LOC100192106 (Patellin-1), Zea mays [B4FBC9]

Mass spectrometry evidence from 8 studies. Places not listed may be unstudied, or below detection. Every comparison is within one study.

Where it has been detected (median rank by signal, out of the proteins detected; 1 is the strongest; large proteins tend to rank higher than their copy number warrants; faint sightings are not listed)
* root (Zea mays with Herbaspirillum seropedicae)  #90 of 1000 (1 study)
* root  #210 of 1000 (5 studies, 110 to 430)
* leaf  #730 of 1500 (1 study)

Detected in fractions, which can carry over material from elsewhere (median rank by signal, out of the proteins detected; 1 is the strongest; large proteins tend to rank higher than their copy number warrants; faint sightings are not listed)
* root apoplast, apoplastic fluid  #85 of 1200 (1 study)
* leaf, depleted of abundant proteins  #550 of 2100 (1 study)

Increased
* leaves of popcorn inbred line P2 (high nitrogen use efficiency) at V6 stage; low nitrogen (10% N) vs high nitrogen (100% N): 2.1× (n=3)

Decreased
* leaves of popcorn maize seedlings of the osmotic-tolerant inbred line 1824-2; PEG osmotic stress vs control in tolerant line: 5.3× (n=3)
* leaves of popcorn maize seedlings of the osmotic-sensitive inbred line 1877-3; PEG osmotic stress vs control in sensitive line: 4.6× (n=3)